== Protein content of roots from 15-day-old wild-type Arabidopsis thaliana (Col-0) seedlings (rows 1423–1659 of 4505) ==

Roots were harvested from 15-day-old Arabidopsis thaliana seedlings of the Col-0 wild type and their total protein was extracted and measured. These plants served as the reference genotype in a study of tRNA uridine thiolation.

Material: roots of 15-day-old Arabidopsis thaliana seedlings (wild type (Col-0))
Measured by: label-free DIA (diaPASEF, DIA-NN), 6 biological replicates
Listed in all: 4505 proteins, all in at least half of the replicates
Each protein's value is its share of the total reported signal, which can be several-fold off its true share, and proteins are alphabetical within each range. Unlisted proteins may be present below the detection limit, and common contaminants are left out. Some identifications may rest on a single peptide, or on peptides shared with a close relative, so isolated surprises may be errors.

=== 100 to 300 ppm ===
4CLL7 – 4-coumarate--CoA ligase-like 7 [Q9M0X9]
AARE – Acylamino-acid-releasing enzyme [Q84LM4]
ABCE2 – ABC transporter E family member 2 [Q8LPJ4]
ACBP2 – Acyl-CoA-binding domain-containing protein 2 [Q9STP8]
ACC2 – Acetyl-CoA carboxylase 2 [F4I1L3]
ACX1.2 – Putative peroxisomal acyl-coenzyme A oxidase 1.2 [Q9ZQP2]
ADF2 – Actin-depolymerizing factor 2 [Q39251]
ADNT1 – Mitochondrial adenine nucleotide transporter ADNT1 [O04619]
AGD9 – Probable ADP-ribosylation factor GTPase-activating protein AGD9 [Q9FIQ0]
AHA6 – ATPase 6, plasma membrane-type [Q9SH76]
AKR2B – Ankyrin repeat domain-containing protein 2B [Q29Q26]
ALDH2B7 – Aldehyde dehydrogenase family 2 member B7, mitochondrial [Q8S528]
AOC3 – Allene oxide cyclase 3, chloroplastic [Q9LS01]
ARP2 – Large ribosomal subunit protein uL3y [P22738]
At1g06550 – 3-hydroxyisobutyryl-CoA hydrolase-like protein 5 [Q9SHJ8]
At1g06640 – 1-aminocyclopropane-1-carboxylate oxidase homolog 2 [Q9C5K7]
At1g11050 – Probable receptor-like protein kinase At1g11050 [O04086]
At1g14910 – Putative clathrin assembly protein At1g14910 [P94017]
At1g21900 – Transmembrane emp24 domain-containing protein p24delta5 [Q8RWM6]
At1g26460 – Pentatricopeptide repeat-containing protein At1g26460, mitochondrial [Q9FZD1]
At1g27530 – Ubiquitin-fold modifier-conjugating enzyme 1 [Q9SXC8]
At1g28350 – Tyrosine--tRNA ligase 2, cytoplasmic [F4HWL4]
At1g49140 – NADH dehydrogenase [ubiquinone] 1 beta subcomplex subunit 10-A [Q9M9B4]
At1g74260 – Probable phosphoribosylformylglycinamidine synthase, chloroplastic/mitochondrial [Q9M8D3]
At2g18110 – Elongation factor 1-delta 2 [Q9SI20]
At2g24580 – Probable sarcosine oxidase [Q9SJA7]
At2g26230 – Uricase [O04420]
At2g28960 – Probable LRR receptor-like serine/threonine-protein kinase At2g28960 [C0LGL4]
At2g35010 – Thioredoxin O1, mitochondrial [O64764]
At2g39960 – Signal peptidase complex subunit 2 [P58684]
At3g04600 – Tryptophan--tRNA ligase, cytoplasmic [Q9SR15]
At3g07680 – Transmembrane emp24 domain-containing protein p24beta2 [Q9S7M9]
At3g08860 – Alanine--glyoxylate aminotransferase 2 homolog 3, mitochondrial [Q9SR86]
At3g12260 – NADH dehydrogenase [ubiquinone] 1 alpha subcomplex subunit 6 [Q9LHI0]
At3g13160 – Small ribosomal subunit protein mS79 (rPPR3b) [Q9LK57]
At3g26720 – Alpha-mannosidase At3g26720 [P94078]
At4g20830 – Berberine bridge enzyme-like 19 [Q9SVG4]
At4g26220 – Probable caffeoyl-CoA O-methyltransferase At4g26220 [Q9C5D7]
At4g33760 – Aspartate--tRNA ligase, chloroplastic/mitochondrial [F4JJT9]
At5g01750 – Protein LURP-one-related 15 [Q9LZX1]
At5g10770 – Aspartyl protease family protein At5g10770 [Q8S9J6]
At5g14590 – Isocitrate dehydrogenase [NADP], chloroplastic/mitochondrial [Q8LPJ5]
At5g16450 – Putative 4-hydroxy-4-methyl-2-oxoglutarate aldolase 2 [Q9FFE0]
At5g16590 – Probable inactive receptor kinase At5g16590 [Q9FMD7]
At5g39410 – Probable mitochondrial saccharopine dehydrogenase-like oxidoreductase At5g39410 [Q8LGI2]
At5g44550 – CASP-like protein 1B1 [Q9FI10]
ATP6 – ATP synthase small subunit 6-A, mitochondrial [P0DO44]
AXS1 – UDP-D-apiose/UDP-D-xylose synthase 1 [Q9ZUY6]
BAHD1 – BAHD acyltransferase At5g47980 [Q9FI40]
BCCP1 – Biotin carboxyl carrier protein of acetyl-CoA carboxylase 1, chloroplastic [Q42533]
BGAL6 – Beta-galactosidase 6 [Q9FFN4]
BGLU16 – Beta-glucosidase 16 [Q9M1D0]
BIG5 – Brefeldin A-inhibited guanine nucleotide-exchange protein 5 [F4IXW2]
CAD1 – Probable cinnamyl alcohol dehydrogenase 1 [Q9CAI3]
CBP60B – Calmodulin-binding protein 60 B [Q9FKL6]
CCaP3 – Cytosolic calcium-binding protein 3 [Q9LX34]
CCT6B – T-complex protein 1 subunit zeta 2 [Q8L7N0]
CDA1 – Cytidine deaminase 1 [O65896]
CDKA-1 – Cyclin-dependent kinase A-1 [P24100]
CGR2 – Probable pectin methylesterase CGR2 [Q9M2Y6]
CLPB1 – Chaperone protein ClpB1 [P42730]
CLPP5 – ATP-dependent Clp protease proteolytic subunit 5, chloroplastic [Q9S834]
CLPP6 – ATP-dependent Clp protease proteolytic subunit 6, chloroplastic [Q9SAA2]
CML50 – Probable calcium-binding protein CML50 [Q9FYE4]
COG1 – Conserved oligomeric Golgi complex subunit 1 [Q9FFF3]
CP29B – RNA-binding protein CP29B, chloroplastic [Q9ZUU4]
CPA – N-carbamoylputrescine amidase [Q8VYF5]
CPK9 – Calcium-dependent protein kinase 9 [Q38868]
CPN60B2 – Chaperonin 60 subunit beta 2, chloroplastic [Q9LJE4]
CXE5 – Probable carboxylesterase 5 [Q9FX94]
CYB561A – Transmembrane ascorbate ferrireductase 1 [Q8L856]
CYN – Cyanate hydratase [O22683]
CYP21-4 – Peptidyl-prolyl cis-trans isomerase CYP21-4 [Q9C835]
CYP74A – Allene oxide synthase, chloroplastic [Q96242]
DAPB2 – 4-hydroxy-tetrahydrodipicolinate reductase 2, chloroplastic [Q8LB01]
DAPF – Diaminopimelate epimerase, chloroplastic [Q9LFG2]
DJ1F – DJ-1 protein homolog F [Q9M1G8]
DRG3 – Developmentally-regulated G-protein 3 [Q9SVA6]
DRMH1 – Dormancy-associated protein homolog 1 [P93017]
DSK2B – Ubiquitin domain-containing protein DSK2b [Q9SII8]
EIF(ISO)4E – Eukaryotic translation initiation factor isoform 4E [O04663]
EIF4G – Eukaryotic translation initiation factor 4G [Q76E23]
ELP2 – Elongator complex protein 2 [F4I1S7]
EMB3004 – Bifunctional 3-dehydroquinate dehydratase/shikimate dehydrogenase, chloroplastic [Q9SQT8]
ERF1-2 – Eukaryotic peptide chain release factor subunit 1-2 [Q9LPV8]
ERG – GTP-binding protein ERG [O82653]
EXPA15 – Expansin-A15 [O80622]
FACE1 – CAAX prenyl protease 1 homolog [Q8RX88]
FAHD1 – Oxaloacetate tautomerase FAHD1, mitochondrial [Q93ZE5]
FIS1B – Mitochondrial fission 1 protein B [Q94CK3]
FKBP16-3 – Peptidyl-prolyl cis-trans isomerase FKBP16-3, chloroplastic [O22870]
FLA13 – Fasciclin-like arabinogalactan protein 13 [Q9FFH6]
FLK – Flowering locus K homology domain [Q9SR13]
FMOGS-OX1 – Flavin-containing monooxygenase FMO GS-OX1 [Q9SS04]
FUT6 – Fucosyltransferase 6 [Q9XI80]
GASA1 – Gibberellin-regulated protein 1 [P46689]
GLCNAC1PUT1 – UDP-N-acetylglucosamine diphosphorylase 1 [Q940S3]
GLN1-5 – Glutamine synthetase cytosolic isozyme 1-5 [Q8GXW5]
GPP1 – (DL)-glycerol-3-phosphatase 1, mitochondrial [F4JTE7]
GPX8 – Probable glutathione peroxidase 8 [Q8LBU2]
GRIP – Protein GRIP [Q8S2T0]
GSH2 – Glutathione synthetase, chloroplastic [P46416]
GSH3 – Probable glutamate dehydrogenase 3 [Q9S7A0]
GSTT1 – Glutathione S-transferase T1 [Q9ZRT5]
GSTU17 – Glutathione S-transferase U17 [Q9FUS8]
HAT – Zinc finger BED domain-containing protein DAYSLEEPER [Q9M2N5]
HPR2 – Glyoxylate/hydroxypyruvate reductase A HPR2 [Q9CA90]
HSP70-17 – Heat shock 70 kDa protein 17 [F4JMJ1]
HSP70-4 – Heat shock 70 kDa protein 4 [Q9LHA8]
HSP70-7 – Heat shock 70 kDa protein 7, chloroplastic [Q9LTX9]
HSP90-6 – Heat shock protein 90-6, mitochondrial [F4JFN3]
IGMT1 – Indole glucosinolate O-methyltransferase 1 [Q9LPU5]
IGPS – Indole-3-glycerol phosphate synthase, chloroplastic [P49572]
ILA – Protein ILITYHIA [F4I893]
IMDH3 – 3-isopropylmalate dehydrogenase 3, chloroplastic [Q9SA14]
IMPA4 – Importin subunit alpha-4 [O80480]
IRT1 – Fe(2+) transport protein 1 [Q38856]
ISS1 – Aromatic aminotransferase ISS1 [Q9C969]
KEU – SNARE-interacting protein KEULE [Q9C5X3]
KLCR1 – Protein KINESIN LIGHT CHAIN-RELATED 1 [O81629]
LA1 – La protein 1 [Q93ZV7]
LACS8 – Long chain acyl-CoA synthetase 8 [Q9SJD4]
LEA14 – Probable desiccation-related protein LEA14 [O03983]
LKHA4 – Leucine aminopeptidase [Q9FY49]
LON4 – Lon protease homolog 4, chloroplastic/mitochondrial [Q9M9L7]
LTP10 – Non-specific lipid-transfer protein 10 [Q9LZV9]
MAGO – Protein mago nashi homolog [O23676]
MAP2B – Methionine aminopeptidase 2B [Q56Y85]
MAP70.2 – Microtubule-associated protein 70-2 [Q8L7S4]
MIRO1 – Mitochondrial Rho GTPase 1 [Q8RXF8]
MO2 – Monooxygenase 2 [O81816]
MOS11 – Protein MODIFIER OF SNC1 11 [Q9LZ08]
MPPalpha2 – Probable mitochondrial-processing peptidase subunit alpha-2, chloroplastic/mitochondrial [O04308]
MRF3 – MA3 DOMAIN-CONTAINING TRANSLATION REGULATORY FACTOR 3 [Q8W4Q4]
MRSA2 – Peptide methionine sulfoxide reductase A2 [Q9LY15]
NAA10 – N-terminal acetyltransferase A complex catalytic subunit NAA10 [Q9FKI4]
NAD-ME1 – NAD-dependent malic enzyme 1, mitochondrial [Q9SIU0]
NAP1;1 – Nucleosome assembly protein 1;1 [Q9SZI2]
NAS1 – Nicotianamine synthase 1 [Q9FF79]
NIFS1 – Cysteine desulfurase, mitochondrial [O49543]
NPC3 – Non-specific phospholipase C3 [Q9SRQ6]
NTF2A – Nuclear transport factor 2A [Q9FZK4]
OMA1 – Mitochondrial metalloendopeptidase OMA1 [Q9FLI5]
ORP3C – Oxysterol-binding protein-related protein 3C [Q93Y40]
OTU2 – OVARIAN TUMOR DOMAIN-containing deubiquitinating enzyme 2 [Q9LPT6]
P4H2 – Prolyl 4-hydroxylase 2 [F4JAU3]
P4H5 – Prolyl 4-hydroxylase 5 [Q24JN5]
PCR8 – Protein PLANT CADMIUM RESISTANCE 8 [Q9M815]
PDF2.3 – Defensin-like protein 1 [Q9ZUL7]
PDX11 – Pyridoxal 5'-phosphate synthase subunit PDX1.1 [O80448]
PER42 – Peroxidase 42 [Q9SB81]
PFD3 – Prefoldin subunit 3 [P57741]
PGIP2 – Polygalacturonase inhibitor 2 [Q9M5J8]
PGLP2 – Phosphoglycolate phosphatase 2 [Q8GWU0]
PHB6 – Prohibitin-6, mitochondrial [Q9SIL6]
PIP1.4 – Probable aquaporin PIP1-4 [Q39196]
PMD2 – Peroxisomal and mitochondrial division factor 2 [Q9SHJ6]
PMRT15 – Protein arginine N-methyltransferase 1.5 [Q8GWT4]
PPR4 – Pentatricopeptide repeat-containing protein At5g04810, chloroplastic [Q0WMY5]
PROC1 – Pyrroline-5-carboxylate reductase [P54904]
PRP19B – Pre-mRNA-processing factor 19 homolog 2 [O22785]
PSL5 – Probable glucan 1,3-alpha-glucosidase [Q9FN05]
PVA11 – Vesicle-associated protein 1-1 [Q8VZ95]
PVA42 – Vesicle-associated protein 4-2 [Q8VYN2]
RABA1A – Ras-related protein RABA1a [P28185]
RABA1D – Ras-related protein RABA1d [Q9SN35]
RABA6A – Ras-related protein RABA6a [Q9C9U7]
RABF2B – Ras-related protein RABF2b [Q9SN68]
RANGAP1 – RAN GTPase-activating protein 1 [Q9LE82]
RDL5 – Probable cysteine protease RDL5 [Q9SUS9]
RE – Protein RETICULATA, chloroplastic [B9DFK5]
RH3 – DEAD-box ATP-dependent RNA helicase 3, chloroplastic [Q8L7S8]
RH8 – DEAD-box ATP-dependent RNA helicase 8 [Q8RXK6]
RNP1 – Heterogeneous nuclear ribonucleoprotein 1 [Q8W034]
RNS2 – Ribonuclease 2 [P42814]
RPL39A – Large ribosomal subunit protein eL39z/eL39x [P51424]
RPS15D – Small ribosomal subunit protein uS19x [Q9FY64]
RPS23A – Small ribosomal subunit protein uS12z [Q9SF35]
RRA3 – Arabinosyltransferase RRA3 [Q9LN62]
RS40 – Serine/arginine-rich splicing factor RS40 [P92965]
RTNLB3 – Reticulon-like protein B3 [Q9SH59]
S-ACP-DES5 – Stearoyl-[acyl-carrier-protein] 9-desaturase 5, chloroplastic [Q9M879]
SCAMP3 – Secretory carrier-associated membrane protein 3 [Q9M5P2]
SCPL51 – Serine carboxypeptidase-like 51 [Q67Y83]
SEC13A – Protein transport protein SEC13 homolog A [Q9SRI1]
SEC24B – Protein transport protein SEC24 B [Q9M291]
SEC3A – Exocyst complex component SEC3A [Q9SX85]
SHM3 – Serine hydroxymethyltransferase 3, chloroplastic [Q94JQ3]
SKS1 – Monocopper oxidase-like protein SKS1 [Q8VXX5]
SMD1A – Small nuclear ribonucleoprotein SmD1a [Q9SSF1]
SMD1B – Small nuclear ribonucleoprotein SmD1b [Q9SY09]
SMT1 – Cycloartenol-C-24-methyltransferase [Q9LM02]
SPP2 – Probable sucrose-phosphatase 2 [Q9SJ66]
SRK2A – Serine/threonine-protein kinase SRK2A [P43291]
SSU2 – 3-isopropylmalate dehydratase small subunit 2 [Q9ZW84]
STA1 – Protein STABILIZED1 [Q9ZT71]
STL2P – SEC12-like protein 2 [Q39221]
SUS1 – Sucrose synthase 1 [P49040]
SYNC3 – Asparagine--tRNA ligase, cytoplasmic 3 [Q9SSK1]
TGG4 – Myrosinase 4 [Q8GRX1]
TIF3K1 – Eukaryotic translation initiation factor 3 subunit K [Q9SZA3]
TOC159 – Translocase of chloroplast 159, chloroplastic [O81283]
TOC75-3 – Protein TOC75-3, chloroplastic [Q9STE8]
TOM20-3 – Mitochondrial import receptor subunit TOM20-3 [P82874]
TRM112A – Multifunctional methyltransferase subunit TRM112 homolog A [Q8LFJ5]
UBP14 – Ubiquitin carboxyl-terminal hydrolase 14 [Q8L6Y1]
UBP1B – Oligouridylate-binding protein 1B [Q9LQI9]
UGT73B1 – UDP-glycosyltransferase 73B1 [Q8VZE9]
UGT73B3 – UDP-glycosyltransferase 73B3 [Q8W491]
UGT73B4 – UDP-glycosyltransferase 73B4 [Q7Y232]
UGT74D1 – UDP-glycosyltransferase 74D1 [Q9SKC5]
UPL3 – E3 ubiquitin-protein ligase UPL3 [Q6WWW4]
URH2 – Probable uridine nucleosidase 2 [Q8LAC4]
UXS2 – UDP-glucuronic acid decarboxylase 2 [Q9LZI2]
VAMP713 – Vesicle-associated membrane protein 713 [Q9LFP1]
VPS32.1 – Vacuolar protein sorting-associated protein 32 homolog 1 [O82197]
VSR7 – Vacuolar-sorting receptor 7 [Q8L7E3]
WAT1 – Protein WALLS ARE THIN 1 [Q94AP3]
WLIM1 – LIM domain-containing protein WLIM1 [Q94JX5]
XI-1 – Myosin-5 [Q39160]
XPO1 – Protein EXPORTIN 1A [Q9SMV6]
YBEY – Endoribonuclease YBEY, chloroplastic [Q8L5Z4]

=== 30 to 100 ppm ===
At1g08110 – Lactoylglutathione lyase [Q8H0V3]
At1g30700 – Berberine bridge enzyme-like 8 [Q9SA85]
At1g36730 – Probable eukaryotic translation initiation factor 5-1 [Q9C8F1]
At4g39280 – Phenylalanine--tRNA ligase alpha subunit, cytoplasmic [Q9T034]
FAH – Fumarylacetoacetase [Q8RW90]
GXM3 – Glucuronoxylan 4-O-methyltransferase 3 [Q9LQ32]
HISN1A – ATP phosphoribosyltransferase 1, chloroplastic [Q9S762]
PLR1 – Pyridoxal reductase, chloroplastic [Q56Y42]
RCE1 – NEDD8-conjugating enzyme Ubc12 [Q9SDY5]
SEC8 – Exocyst complex component SEC8 [Q93YU5]
SKIP – SNW/SKI-interacting protein [O80653]
SPP – Signal peptide peptidase [O81062]
TMN3 – Transmembrane 9 superfamily member 3 [Q9ZPS7]
UGT76B1 – UDP-glycosyltransferase 76B1 [Q9C768]
VLN3 – Villin-3 [O81645]